## frmA S-(hydroxymethyl)glutathione dehydrogenase in Escherichia coli

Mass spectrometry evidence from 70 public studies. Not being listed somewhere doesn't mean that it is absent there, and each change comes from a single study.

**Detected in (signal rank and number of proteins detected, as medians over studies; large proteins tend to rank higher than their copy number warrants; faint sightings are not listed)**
- cultured cells (Escherichia coli with Eggerthella lenta): no. 220 of 1300 (1 study)
- cultured cells (Escherichia coli with Escherichia virus T7): no. 530 of 2700 (1 study)
- cultured cells: no. 480 of 1700 (61 studies, middle half 380 to 660)
- cultured cells (Escherichia coli with Escherichia phage hildybeyeler): no. 580 of 2400 (1 study)
- biofilm: no. 640 of 2100 (2 studies, 580 to 700)
- adhered cells: no. 650 of 1000 (1 study)

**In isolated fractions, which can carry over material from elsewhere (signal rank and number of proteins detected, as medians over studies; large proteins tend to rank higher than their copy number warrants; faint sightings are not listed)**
- cultured cells, 20S particles: no. 320 of 1100 (1 study)
- cultured cells, insoluble fraction: no. 430 of 1900 (1 study)
- cultured cells, soluble fraction: no. 600 of 2100 (1 study)

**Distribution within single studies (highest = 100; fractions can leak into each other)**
- fractions of cultured cells: Tris-soluble fraction 100

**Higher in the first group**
- 90 min outgrowth vs stationary phase (0 min) [Escherichia coli K-12 cells growing in LB]: 1.9× (n=2)
- RNase digestion vs no RNase [OOPS interphase (protein-RNA adducts) from UV-cross-linked Escherichia coli cells]: 2.5× (n=4)

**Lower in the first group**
- aerobic vs anaerobic growth, wild type [uropathogenic Escherichia coli CFT073 cells grown in MOPS glucose minimal medium]: 2.4× (n=3)
- aerobic vs anaerobic growth, wild type [Escherichia coli K-12 MG1655 cells grown in MOPS glucose minimal medium]: 2× (n=3)
- stationary phase (22 h) vs exponential phase (3 h) [Escherichia coli BLR(DE3) cells grown in Luria Bertani broth]: 2.8× (n=5)
- lyophilized vs flash-frozen cell pellets before bead-beating [cultured Escherichia coli K-12 MG1655 cells grown in LB broth]: 1.7× (n=5)

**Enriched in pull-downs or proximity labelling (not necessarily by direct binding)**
- phosphohistidine analog probe pull-down vs methyl control probe pull-down [photoaffinity probe streptavidin pull-downs from Escherichia coli K-12 lysate]: 2.6× (n=3)

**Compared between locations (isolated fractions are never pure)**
- Tris/Triton X-100-soluble fraction vs Tris-soluble fraction [Escherichia coli K-12 MG1655 cells grown in LB to early stationary phase]: quantified only in Tris-soluble (n=3)